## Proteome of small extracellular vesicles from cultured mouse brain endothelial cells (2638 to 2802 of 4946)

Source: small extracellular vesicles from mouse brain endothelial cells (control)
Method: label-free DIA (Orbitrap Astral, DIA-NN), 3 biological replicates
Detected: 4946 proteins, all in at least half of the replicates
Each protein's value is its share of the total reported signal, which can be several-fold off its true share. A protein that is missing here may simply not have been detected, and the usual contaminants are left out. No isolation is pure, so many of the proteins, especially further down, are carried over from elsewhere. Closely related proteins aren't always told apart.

2638. Trafficking protein particle complex subunit 3 (Trappc3) [O55013] | 34 ppm, usual location: Golgi and endoplasmic reticulum
2639. Mannose-1-phosphate guanylyltransferase regulatory subunit alpha (Gmppa) [Q922H4] | 34 ppm, usual location: cytoplasm
2640. Torsin-2A (Tor2a) [Q8R1J9] | 34 ppm, usual location: endoplasmic reticulum
2641. Nucleolysin TIAR (Tial1) [P70318] | 34 ppm, usual location: nucleus and cytoplasm
2642. AP-3 complex subunit mu-1 (Ap3m1) [Q9JKC8] | 34 ppm, usual location: Golgi and cytoplasmic vesicle membrane
2643. Epsilon-sarcoglycan (Sgce) [O70258] | 34 ppm, usual location: cell membrane and sarcolemma
2644. Proteasome assembly chaperone 1 (Psmg1) [Q9JK23] | 34 ppm, usual location: cytoplasm and endoplasmic reticulum
2645. Conserved oligomeric Golgi complex subunit 8 (Cog8) [Q9JJA2] | 33 ppm, usual location: Golgi
2646. Supervillin (Svil) [Q8K4L3] | 33 ppm, usual location: cell membrane and cytoplasm
2647. Fibulin-5 (Fbln5) [Q9WVH9] | 33 ppm, usual location: secreted and extracellular space
2648. Dystrophin (Dmd) [P11531] | 33 ppm, usual location: cell membrane and sarcolemma
2649. Syntaxin-6 (Stx6) [Q9JKK1] | 33 ppm, usual location: Golgi and recycling endosome membrane
2650. Transforming acidic coiled-coil-containing protein 1 (Tacc1) [Q6Y685] | 33 ppm, usual location: cytoplasm and nucleus
2651. Thioredoxin domain-containing protein 5 (Txndc5) [Q91W90] | 33 ppm, usual location: endoplasmic reticulum
2652. Golgi resident protein GCP60 (Acbd3) [Q8BMP6] | 33 ppm, usual location: Golgi and mitochondrion
2653. RNA helicase (Dhx16) [G3X8X0] | 33 ppm
2654. Alpha-1,3-mannosyl-glycoprotein 2-beta-N-acetylglucosaminyltransferase (Mgat1) [P27808] | 33 ppm, usual location: Golgi and cytoplasm
2655. Disabled homolog 2-interacting protein (Dab2ip) [Q3UHC7] | 33 ppm, usual location: cytoplasm and cell membrane
2656. Calsyntenin-1 (Clstn1) [Q9EPL2] | 33 ppm, usual location: postsynaptic cell membrane and endoplasmic reticulum
2657. Calcium release-activated calcium channel protein 1 (Orai1) [Q8BWG9] | 33 ppm, usual location: cell membrane and basolateral cell membrane
2658. Transforming acidic coiled-coil-containing protein 3 (Tacc3) [Q9JJ11] | 33 ppm, usual location: cytoplasm and cytoskeleton
2659. ELKS/Rab6-interacting/CAST family member 1 (Erc1) [Q99MI1] | 33 ppm, found in 2 of 3, usual location: cytoplasm and cytoskeleton
2660. Methyltransferase like 27 (Mettl27) [Q8BGM4] | 33 ppm
2661. 1-phosphatidylinositol 3-phosphate 5-kinase (Pikfyve) [Q9Z1T6] | 33 ppm, found in 2 of 3, usual location: endosome membrane and early endosome membrane
2662. Sodium- and chloride-dependent glycine transporter 1 (Slc6a9) [P28571] | 33 ppm, usual location: cell membrane
2663. Tubulin-folding cofactor B (Tbcb) [Q9D1E6] | 33 ppm, usual location: cytoplasm and cytoskeleton
2664. BCL2/adenovirus E1B 19 kDa protein-interacting protein 2 (Bnip2) [O54940] | 33 ppm, usual location: cytoplasm and perinuclear region
2665. E3 ubiquitin-protein ligase TRAF7 (Traf7) [Q922B6] | 33 ppm, usual location: cytoplasmic vesicle and cytoplasm
2666. Serine/threonine-protein kinase 24 (Stk24) [Q99KH8] | 33 ppm, usual location: cytoplasm and nucleus
2667. Protein tyrosine phosphatase type IVA 1 (Ptp4a1) [Q63739] | 33 ppm, usual location: cell membrane and early endosome
2668. ADP-ribosylation factor-like protein 15 (Arl15) [Q8BGR6] | 33 ppm
2669. DNA replication complex GINS protein PSF1 (Gins1) [Q9CZ15] | 33 ppm, usual location: nucleus and chromosome
2670. Delta(3,5)-Delta(2,4)-dienoyl-CoA isomerase, mitochondrial (Ech1) [O35459] | 33 ppm, usual location: mitochondrion and peroxisome
2671. Mitogen-activated protein kinase kinase kinase kinase 3 (Map4k3) [Q99JP0] | 33 ppm
2672. 3'-5' exoribonuclease 1 (Eri1) [Q7TMF2] | 33 ppm, usual location: cytoplasm and nucleus
2673. Guanylate-binding protein 3 (Gbp3) [Q61107] | 33 ppm, usual location: cytoplasm and perinuclear region
2674. Zyxin (Zyx) [Q62523] | 33 ppm, usual location: cytoplasm and cytoskeleton
2675. Caldesmon 1 (Cald1) [E9QA16] | 33 ppm
2676. Probable ATP-dependent RNA helicase DDX47 (Ddx47) [Q9CWX9] | 33 ppm, usual location: nucleus and nucleolus
2677. V-type proton ATPase 116 kDa subunit a 2 (Atp6v0a2) [P15920] | 33 ppm, usual location: cell membrane and endosome membrane
2678. Ephrin-B1 (Efnb1) [P52795] | 33 ppm, found in 2 of 3, usual location: cell membrane and membrane raft
2679. Ubiquitin-like protein NEDD8 (Nedd8) [P29595] | 33 ppm, usual location: nucleus
2680. Intercellular adhesion molecule 1 (Icam1) [P13597] | 33 ppm, usual location: membrane
2681. CB1 cannabinoid receptor-interacting protein 1 (Cnrip1) [Q5M8N0] | 33 ppm
2682. Platelet-activating factor acetylhydrolase IB subunit alpha1 (Pafah1b3) [Q61205] | 33 ppm, usual location: cytoplasm
2683. DNA polymerase delta subunit 2 (Pold2) [O35654] | 33 ppm, usual location: nucleus
2684. Pleckstrin homology domain-containing family F member 1 (Plekhf1) [Q3TB82] | 33 ppm, usual location: nucleus and cytoplasm
2685. DNA-directed RNA polymerase II subunit RPB3 (Polr2c) [P97760] | 33 ppm, usual location: nucleus
2686. Sialidase-3 (Neu3) [Q9JMH7] | 33 ppm, usual location: cell membrane and membrane
2687. Spondin-1 (Spon1) [Q8VCC9] | 32 ppm, usual location: secreted and extracellular space
2688. Protein mono-ADP-ribosyltransferase PARP3 (Parp3) [Q3ULW8] | 32 ppm, usual location: nucleus and chromosome
2689. Serine/threonine-protein phosphatase 4 regulatory subunit 3A (Ppp4r3a) [Q6P2K6] | 32 ppm, usual location: cytoplasm and cytoskeleton
2690. Sorting nexin-33 (Snx33) [Q4VAA7] | 32 ppm, usual location: cytoplasm and cytosol
2691. Coiled-coil domain-containing protein 6 (Ccdc6) [D3YZP9] | 32 ppm, usual location: cytoplasm and cytoskeleton
2692. Src substrate cortactin (Cttn) [Q60598] | 32 ppm, usual location: cytoplasm and cytoskeleton
2693. Eukaryotic translation initiation factor 1 (Eif1/Eif1b) [P48024] | 32 ppm, usual location: cytoplasm
2694. Elongation factor Ts, mitochondrial (Tsfm) [Q9CZR8] | 32 ppm, usual location: mitochondrion
2695. Pseudouridylate synthase 1 homolog (Pus1) [Q9WU56] | 32 ppm, usual location: nucleus and cytoplasm
2696. Choline kinase alpha (Chka) [O54804] | 32 ppm, usual location: cytoplasm and cytosol
2697. Major facilitator superfamily domain-containing protein 10 (Mfsd10) [Q9D2V8] | 32 ppm, usual location: nucleus and cell membrane
2698. Epidermal growth factor receptor substrate 15-like 1 (Eps15l1) [Q60902] | 32 ppm, usual location: cell membrane and nucleus
2699. V-type proton ATPase subunit a (Tcirg1) [Q9JHF5] | 32 ppm
2700. Death domain-containing membrane protein NRADD (Nradd) [Q8CJ26] | 32 ppm, usual location: cell membrane and nucleus
2701. Protein MTSS 1 (Mtss1) [Q8R1S4] | 32 ppm, usual location: cytoplasm and cytoskeleton
2702. Testis-expressed protein 264 homolog (Tex264) [E9Q137] | 32 ppm, usual location: endoplasmic reticulum and cytoplasmic vesicle
2703. Chromosome-associated kinesin KIF4 (Kif4) [P33174] | 32 ppm, usual location: nucleus and chromosome
2704. Probable aminopeptidase NPEPL1 (Npepl1) [Q6NSR8] | 32 ppm
2705. Ras-related protein Rab-9A (Rab9a) [Q9R0M6] | 32 ppm, usual location: cell membrane and endoplasmic reticulum
2706. DnaJ homolog subfamily B member 11 (Dnajb11) [Q99KV1] | 32 ppm, usual location: endoplasmic reticulum
2707. Cytosolic Fe-S cluster assembly factor NUBP1 (Nubp1) [Q9R060] | 32 ppm, usual location: cytoplasm and nucleus
2708. 2'-5'-oligoadenylate synthase 3 (Oas3) [Q8VI93] | 32 ppm, usual location: cytoplasm and nucleus
2709. Eukaryotic translation initiation factor 3 subunit G (Eif3g) [Q9Z1D1] | 32 ppm, usual location: cytoplasm and nucleus
2710. Sorting nexin-12 (Snx12) [O70493] | 32 ppm, usual location: membrane
2711. FAST kinase domain-containing protein 4 (Tbrg4) [Q91YM4] | 32 ppm, usual location: mitochondrion
2712. Integrator complex subunit 7 (Ints7) [Q7TQK1] | 32 ppm, usual location: nucleus and chromosome
2713. Heme oxygenase 2 (Hmox2) [O70252] | 32 ppm, usual location: microsome membrane and endoplasmic reticulum
2714. ATP synthase peripheral stalk subunit d, mitochondrial (Atp5pd) [Q9DCX2] | 32 ppm, usual location: mitochondrion
2715. Regulator of nonsense transcripts 2 (Upf2) [A2AT37] | 32 ppm, usual location: cytoplasm and perinuclear region
2716. Sorting nexin-18 (Snx18) [Q91ZR2] | 32 ppm, usual location: endomembrane system and endosome membrane
2717. Pituitary tumor-transforming gene 1 protein-interacting protein (Pttg1ip) [Q8R143] | 32 ppm, usual location: cell membrane and cytoplasm
2718. Cyclin-Y (Ccny) [Q8BGU5] | 32 ppm, usual location: cell membrane
2719. Coiled-coil and C2 domain-containing protein 1A (Cc2d1a) [Q8K1A6] | 32 ppm, usual location: cytoplasm and nucleus
2720. Translation initiation factor eIF2B subunit delta (Eif2b4) [Q61749] | 31 ppm, usual location: cytoplasm and cytosol
2721. Non-selective voltage-gated ion channel VDAC3 (Vdac3) [Q60931] | 31 ppm, usual location: mitochondrion and membrane
2722. THO complex subunit 1 (Thoc1) [Q8R3N6] | 31 ppm, usual location: nucleus and nucleoplasm
2723. Scavenger receptor class B member 1 (Scarb1) [Q61009] | 31 ppm, usual location: cell membrane and membrane
2724. Mini-chromosome maintenance complex-binding protein (Mcmbp) [Q8R3C0] | 31 ppm, usual location: nucleus
2725. Transmembrane emp24 domain-containing protein 2 (Tmed2) [Q9R0Q3] | 31 ppm, usual location: cytoplasmic vesicle membrane and cytoplasmic vesicle
2726. Late secretory pathway protein AVL9 homolog (Avl9) [Q80U56] | 31 ppm, usual location: recycling endosome and membrane
2727. Endoplasmic reticulum membrane protein complex subunit 7 (Emc7) [Q9EP72] | 31 ppm, usual location: endoplasmic reticulum
2728. Platelet endothelial aggregation receptor 1 (Pear1) [Q8VIK5] | 31 ppm, usual location: cell membrane and cell projection
2729. 5'-AMP-activated protein kinase subunit beta-1 (Prkab1) [Q9R078] | 31 ppm
2730. Centrosomal protein of 97 kDa (Cep97) [Q9CZ62] | 31 ppm, usual location: cytoplasm and cytoskeleton
2731. Ubiquitin carboxyl-terminal hydrolase MINDY-1 (Mindy1) [Q76LS9] | 31 ppm
2732. V-type proton ATPase subunit G 1 (Atp6v1g1) [Q9CR51] | 31 ppm, usual location: apical cell membrane
2733. Phospholipid-transporting ATPase ABCA3 (Abca3) [Q8R420] | 31 ppm, usual location: endosome and multivesicular body membrane
2734. Protein-lysine 6-oxidase (Lox) [P28301] | 31 ppm, usual location: secreted and extracellular space
2735. Plexin-A1 (Plxna1) [P70206] | 31 ppm, usual location: cell membrane
2736. Sushi, nidogen and EGF-like domain-containing protein 1 (Sned1) [Q70E20] | 31 ppm, usual location: secreted and extracellular space
2737. STEAP1 protein (Steap1) [Q9CWR7] | 31 ppm, usual location: endosome membrane and cell membrane
2738. Hematopoietic lineage cell-specific protein (Hcls1) [P49710] | 31 ppm, usual location: mitochondrion
2739. Glia-derived nexin (Serpine2) [Q07235] | 31 ppm, usual location: secreted and extracellular space
2740. Protein scribble homolog (Scrib) [Q80U72] | 31 ppm, usual location: cell membrane and cell junction
2741. Apolipoprotein B receptor (Apobr) [Q8VBT6] | 31 ppm, usual location: cell membrane
2742. Elongation factor-like GTPase 1 (Efl1) [Q8C0D5] | 31 ppm
2743. Epidermal growth factor receptor kinase substrate 8 (Eps8) [Q08509] | 31 ppm, usual location: cytoplasm and cell cortex
2744. Receptor-type tyrosine-protein phosphatase kappa (Ptprk) [P35822] | 31 ppm, usual location: membrane
2745. WD repeat-containing protein 46 (Wdr46) [Q9Z0H1] | 31 ppm, usual location: nucleus and nucleolus
2746. Gamma-tubulin complex component 3 (Tubgcp3) [P58854] | 31 ppm, usual location: cytoplasm and cytoskeleton
2747. Thioredoxin domain-containing protein 17 (Txndc17) [Q9CQM5] | 31 ppm, usual location: cytoplasm
2748. DnaJ homolog subfamily B member 4 (Dnajb4) [Q9D832] | 31 ppm, usual location: cytoplasm and cell membrane
2749. Proliferation marker protein Ki-67 (Mki67) [E9PVX6] | 31 ppm, usual location: chromosome and nucleus
2750. Vesicular integral-membrane protein VIP36 (Lman2) [Q9DBH5] | 31 ppm, usual location: Golgi
2751. Protein eva-1 homolog B (Eva1b) [Q8K2Y3] | 31 ppm, usual location: membrane
2752. Phosphomannomutase 2 (Pmm2) [Q9Z2M7] | 31 ppm, usual location: cytoplasm
2753. Cytosolic 5'-nucleotidase 3A (Nt5c3a) [Q9D020] | 31 ppm, usual location: cytoplasm
2754. Protein zyg-11 homolog B (Zyg11b) [Q3UFS0] | 31 ppm
2755. Structural maintenance of chromosomes flexible hinge domain-containing protein 1 (Smchd1) [Q6P5D8] | 31 ppm, usual location: chromosome
2756. Integrator complex subunit 5 (Ints5) [Q8CHT3] | 31 ppm, usual location: nucleus and cytoplasm
2757. Mitogen-activated protein kinase kinase kinase kinase 5 (Map4k5) [Q8BPM2] | 31 ppm, usual location: cytoplasm
2758. Phospholipid phosphatase 1 (Plpp1) [Q61469] | 31 ppm, usual location: cell membrane and apical cell membrane
2759. Tenascin XB (Tnxb) [A0A5F8MPH8] | 31 ppm
2760. MYG1 exonuclease (Myg1) [Q9JK81] | 30 ppm, usual location: nucleus and nucleoplasm
2761. Tubulin-specific chaperone C (Tbcc) [Q8VCN9] | 30 ppm, usual location: cytoplasm
2762. Mitochondrial fission 1 protein (Fis1) [Q9CQ92] | 30 ppm, usual location: mitochondrion and peroxisome
2763. Vesicle-associated membrane protein-associated protein B (Vapb) [Q9QY76] | 30 ppm, usual location: endoplasmic reticulum
2764. tRNA (adenine(58)-N(1))-methyltransferase catalytic subunit TRMT61A (Trmt61a) [Q80XC2] | 30 ppm, usual location: nucleus
2765. Mediator of RNA polymerase II transcription subunit 4 (Med4) [Q9CQA5] | 30 ppm, usual location: nucleus
2766. Kinesin-like protein KIF16B (Kif16b) [B1AVY7] | 30 ppm, usual location: cytoplasm and cytoskeleton
2767. Conserved oligomeric Golgi complex subunit 7 (Cog7) [Q3UM29] | 30 ppm, usual location: Golgi
2768. Protein transport protein Sec61 subunit alpha isoform 1 (Sec61a1) [P61620] | 30 ppm, usual location: endoplasmic reticulum
2769. Armadillo repeat-containing protein 10 (Armc10) [Q9D0L7] | 30 ppm, usual location: endoplasmic reticulum and mitochondrion
2770. U3 small nucleolar RNA-associated protein 18 homolog (Utp18) [Q5SSI6] | 30 ppm, usual location: nucleus and nucleolus
2771. G protein-coupled receptor kinase 6 (Grk6) [O70293] | 30 ppm, usual location: membrane
2772. Casein kinase I isoform gamma-1 (Csnk1g1) [Q8BTH8] | 30 ppm, usual location: cytoplasm
2773. Axin interactor, dorsalization-associated protein (Aida) [Q8C4Q6] | 30 ppm
2774. N-alpha-acetyltransferase 50 (Naa50) [Q6PGB6] | 30 ppm, usual location: cytoplasm and nucleus
2775. Ubiquitin-protein ligase E3A (Ube3a) [O08759] | 30 ppm, usual location: cytoplasm and nucleus
2776. Protein phosphatase 1A (Ppm1a) [P49443] | 30 ppm, usual location: nucleus and cytoplasm
2777. Unconventional myosin-Ie (Myo1e) [E9Q634] | 30 ppm, usual location: cytoplasm and cell junction
2778. Prolyl 4-hydroxylase subunit alpha-2 (P4ha2) [Q60716] | 30 ppm, usual location: endoplasmic reticulum
2779. Epidermal growth factor receptor substrate 15 (Eps15) [P42567] | 30 ppm, usual location: cytoplasm and cell membrane
2780. NudC domain-containing protein 2 (Nudcd2) [Q9CQ48] | 30 ppm, usual location: chromosome and centromere
2781. Dedicator of cytokinesis protein 4 (Dock4) [P59764] | 30 ppm, usual location: cell membrane and cytoplasm
2782. Cadherin-6 (Cdh6) [P97326] | 30 ppm, usual location: cell membrane
2783. WASH complex subunit 3 (Washc3) [Q9CR27] | 30 ppm, usual location: early endosome
2784. Syntaxin-binding protein 5 (Stxbp5) [Q8K400] | 30 ppm, usual location: cytoplasm and cell membrane
2785. Tether containing UBX domain for GLUT4 (Aspscr1) [Q8VBT9] | 30 ppm, usual location: endomembrane system and endoplasmic reticulum
2786. Isocitrate dehydrogenase [NAD] subunit gamma 1, mitochondrial (Idh3g) [P70404] | 29 ppm, usual location: mitochondrion
2787. RNA-binding protein Ro60 (RO60) [O08848] | 29 ppm, usual location: cytoplasm
2788. Ubiquitin-like protein 3 (Ubl3) [Q9Z2M6] | 29 ppm, usual location: cell membrane
2789. CTP synthase 2 (Ctps2) [P70303] | 29 ppm
2790. Anillin (Anln) [Q8K298] | 29 ppm, usual location: nucleus and cytoplasm
2791. Semaphorin-3E (Sema3e) [P70275] | 29 ppm, usual location: secreted
2792. Drebrin (Dbn1) [Q9QXS6] | 29 ppm, usual location: cytoplasm and cell projection
2793. ATP-binding cassette sub-family C member 5 (Abcc5) [Q9R1X5] | 29 ppm, usual location: basolateral cell membrane and Golgi
2794. N-alpha-acetyltransferase 25, NatB auxiliary subunit (Naa25) [Q8BWZ3] | 29 ppm, usual location: cytoplasm
2795. Glucosamine-6-phosphate deaminase 2 (Gnpda2) [Q9CRC9] | 29 ppm, usual location: cytoplasm
2796. Quinone oxidoreductase-like protein 1 (Cryzl1) [Q921W4] | 29 ppm, usual location: early endosome
2797. ADP-ribosylation factor-like protein 3 (Arl3) [Q9WUL7] | 29 ppm, usual location: Golgi and cytoplasm
2798. Cap-specific mRNA (nucleoside-2'-O-)-methyltransferase 1 (Cmtr1) [Q9DBC3] | 29 ppm, usual location: nucleus
2799. SUMO-conjugating enzyme UBC9 (Ube2i) [P63280] | 29 ppm, usual location: nucleus and cytoplasm
2800. Claudin domain-containing protein 1 (Cldnd1) [Q9CQX5] | 29 ppm, usual location: cell junction and tight junction
2801. NADH dehydrogenase [ubiquinone] flavoprotein 1, mitochondrial (Ndufv1) [Q91YT0] | 29 ppm, usual location: mitochondrion
2802. Serine protease HTRA2, mitochondrial (Htra2) [Q9JIY5] | 29 ppm, usual location: mitochondrion